## JEQ12_003693 (Procollagen-lysine,2-oxoglutarate 5-dioxygenase 1), Ovis aries

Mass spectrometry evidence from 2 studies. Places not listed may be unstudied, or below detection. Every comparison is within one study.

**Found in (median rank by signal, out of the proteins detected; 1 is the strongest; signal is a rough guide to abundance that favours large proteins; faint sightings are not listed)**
• liver [rank 2800 of 4800 (1 study)]

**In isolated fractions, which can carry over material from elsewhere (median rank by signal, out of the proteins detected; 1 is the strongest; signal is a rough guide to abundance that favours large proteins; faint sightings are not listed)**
• amniotic epithelial cells, culture medium [rank 420 of 2400 (1 study)]
• amniotic epithelial cells, microvesicle-depleted culture medium [rank 500 of 2100 (1 study)]